Title: tpi1b, Triosephosphate isomerase B, Danio rerio

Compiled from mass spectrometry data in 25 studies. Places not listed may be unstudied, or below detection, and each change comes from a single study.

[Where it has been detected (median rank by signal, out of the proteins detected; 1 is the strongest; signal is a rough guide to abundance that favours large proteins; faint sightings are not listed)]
• ventricle | #45 of 5000 (1 study)
• brain | #24 of 800 (1 study)
• atrium | #64 of 5300 (1 study)
• larval trunk | #84 of 5700 (1 study)
• PAC2 cells | #140 of 6400 (1 study)
• eye | #75 of 1700 (2 studies, 42 to 110)
• testis | #65 of 1100 (1 study)
• heart | #75 of 1200 (1 study)
• larva | #82 of 1300 (3 studies, 61 to 290)
• liver | #130 of 3000 (2 studies, 53 to 200)
• sperm | #160 of 4700 (1 study)
• tectum and habenula | #77 of 720 (1 study)
• embryo | #150 of 2700 (4 studies, 40 to 740)
• endothelial cells | #140 of 2000 (1 study)
• heart ventricle | #67 of 440 (1 study)
• telencephalon | #100 of 700 (1 study)
• heart atrium | #110 of 830 (1 study)
• medulla oblongata | #110 of 580 (1 study)
• gastrointestinal tract | #280 of 1700 (1 study)

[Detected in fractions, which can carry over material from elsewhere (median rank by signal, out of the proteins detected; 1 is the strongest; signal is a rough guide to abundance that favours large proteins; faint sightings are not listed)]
• retina photoreceptors, outer segments | #100 of 1000 (1 study)
• skeletal muscle, mitochondria | #120 of 1100 (1 study)
• lens, nucleus | #220 of 1500 (1 study)
• brain, myelin | #130 of 480 (1 study)
• lens, cortex | #240 of 1600 (1 study)

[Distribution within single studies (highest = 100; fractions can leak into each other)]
• fractions of heart ventricle: whole 100, half-decellularized extracellular matrix 30

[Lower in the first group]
• eif2b3 knockout vs wild type — deyolked whole zebrafish larvae — 1.3x (n=3)